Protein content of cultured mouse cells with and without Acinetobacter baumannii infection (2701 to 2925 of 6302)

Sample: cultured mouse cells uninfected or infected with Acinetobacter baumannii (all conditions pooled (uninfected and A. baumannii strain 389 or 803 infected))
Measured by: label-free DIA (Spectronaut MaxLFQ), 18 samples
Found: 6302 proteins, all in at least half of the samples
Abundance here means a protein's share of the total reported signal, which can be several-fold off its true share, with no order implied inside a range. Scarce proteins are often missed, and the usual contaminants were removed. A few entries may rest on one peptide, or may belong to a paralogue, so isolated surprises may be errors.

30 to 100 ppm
Abcc1
Abcg1
Abhd11
Abi2
Acap2
Acbd5
Acot13
Acot8
Acp2
Adk
Adprs
Afg2a
Agl
Akt1
Ankhd1
Aqr
Arid1b
Arid4a
Ash2l
Aspscr1
Auh
Bcas2
Bclaf1
Brd4
C4b
Card19
Carhsp1
Ccdc134
Ccdc43
Ccdc47
Ccdc86
Ccdc9
Ccdc93
Cdk11b
Cdk5
Cdk5rap3
Cebpz
Cgas
Cks1b
Clip2
Cwc22
Cybc1
Dcakd
Dcun1d5
Ddrgk1
Ddx20
Ddx56
Dennd10
Dennd4c
Dip2b
Dnajc11
Drap1
Edf1
Eif2b2
Emc10
Eml3
Eps15
Etfdh
Evi2a
Fadd
Faim
Fam136a
Fam3c
Fcgr2b
Fes
Fhod1
Fosl2
Frmd8
Fxn
Gan
Gbf1
Gcsh
Gga3
Glipr1
Glyr1
Gm20498
Gm21992
Gng2
Gnl2
Helb
Herc4
Hint2
Hirip3
Hsd17b8
Ifrd1
Igsf8
Irgm1
Ist1
Itpr1
Itsn1
Ivns1abp
Kdm3b
Kif16b
Kif4
Klhdc4
Lamtor3
Lgals9
Lims1
Lrrc41
Lrrc58
Magt1
Mettl16
Mfn1
Mgl2
Mgst3
Mia3
Mob2
Morc3
Mospd2
Mrpl16
Mrpl28
Mrps14
Mrps16
Mrps17
Mrps7
Naa40
Ncbp2
Ndufa11
Neu1
Nit1
Noa1
Nol7
Nosip
Nt5c3a
Ntpcr
Nudt3
Nup210
Osgep
Patl1
Pbk
Pbrm1
Pctp
Pds5b
Pgm3
Pigt
Pip4p2
Pip5k1c
Plcg1
Plscr1
Plxdc1
Poglut2
Pole3
Polr1a
Polr2g
Polr2h
Polr3d
Ppan
Ppm1a
Ppp1r12c
Ppp3ca
Ppp4r3b
Prpf38a
Psd4
Psme3ip1
Ptpn23
Ptpre
Pum1
Purb
Rabl6
Rap2c
Rbm22
Rbm47
Rcl1
Rcor1
Rcsd1
Rfk
Rhbdd1
Riox2
Rprd2
Rrp9
Scarb2
Sec23a
Sec24a
Septin6
Skic3
Slc23a2
Slc25a22
Slc35b2
Smad2
Smyd5
Snap47
Snf8
Sntb2
Spag7
Spcs3
Spout1
Steap3
Strn4
Stx6
Stxbp1
Sumf1
Supt4h1a/Supt4h1b
Supt6h
Suz12
Syk
Sympk
Syngr1
Tarbp1
Tdrkh
Tfip11
Tiprl
Tjp2
Tmem168
Tor1b
Tprkb
Trappc2
Trappc2l
Trip10
Trip11
Trip13
Tsc22d4
Tsen34
Ttc1
Tubb3
Ube2e1
Ube2s
Ubxn4
Utp20
Vps45
Wdr46
Wdr55
Xpnpep3
Ythdf1
Ythdf2
Zbed5